## Pseudomonas putida hisS, Histidine--tRNA ligase

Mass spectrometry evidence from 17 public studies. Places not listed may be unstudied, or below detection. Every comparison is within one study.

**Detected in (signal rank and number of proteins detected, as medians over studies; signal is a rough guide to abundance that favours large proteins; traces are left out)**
* cultured cells | #330 of 2000 (16 studies, middle half 250 to 430)

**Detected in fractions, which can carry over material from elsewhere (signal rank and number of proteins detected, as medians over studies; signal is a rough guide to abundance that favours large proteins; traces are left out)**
* cultured cells, membranes | #450 of 2400 (1 study)

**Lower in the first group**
* CRISPRi of PP_0813, PP_0814, PP_1769 vs control strain, in Pseudomonas putida KT2440 isoprenol-producing CRISPRi strains: 1.6× (n=3)